PE 39:1

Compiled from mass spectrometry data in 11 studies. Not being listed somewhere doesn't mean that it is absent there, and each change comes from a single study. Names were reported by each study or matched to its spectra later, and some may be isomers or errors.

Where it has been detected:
* sciatic nerve (Mus musculus) — 3 studies
* kidney (Mus musculus) — 2 studies
* Huh7 cells (Homo sapiens) — 1 study
* Huh-7 Lok cells (Homo sapiens) — 1 study
* retina (Mus musculus) — 1 study
* blood plasma (Mus musculus) — 1 study
* dorsal root ganglion (Mus musculus) — 1 study
* epididymal adipose tissue (Mus musculus) — 1 study
* cerebral cortex (Mus musculus) — 1 study
* liver (Mus musculus) — 1 study
* cecum (Mus musculus) — 1 study
* cecum (Mus musculus with Bacteroides thetaiotaomicron) — 1 study
* distal colon (Rattus norvegicus) — 1 study
* colon (Rattus norvegicus) — 1 study
* intestinal neoplasm (Rattus norvegicus) — 1 study

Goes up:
* cerebral cortex of male C57BL/6J mice; aged (112 weeks) vs young (8 weeks): 1.7x (n=5)
* retina of mice; db/db diabetic vs db/m control: 1.7x (n=10)